I79_012511 AP-1 complex subunit beta-1, Cricetulus griseus

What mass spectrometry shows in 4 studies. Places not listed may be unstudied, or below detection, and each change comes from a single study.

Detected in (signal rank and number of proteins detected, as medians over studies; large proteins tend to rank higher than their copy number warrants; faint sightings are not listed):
  CHO-K1GS cells	#780 of 4700 (1 study)
  CHO-K1 cells	#920 of 4400 (3 studies, 750 to 1600)

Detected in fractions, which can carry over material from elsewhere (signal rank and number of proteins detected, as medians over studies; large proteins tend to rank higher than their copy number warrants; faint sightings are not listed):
  CHO cells, subcellular fractions pooled	#1200 of 4600 (1 study)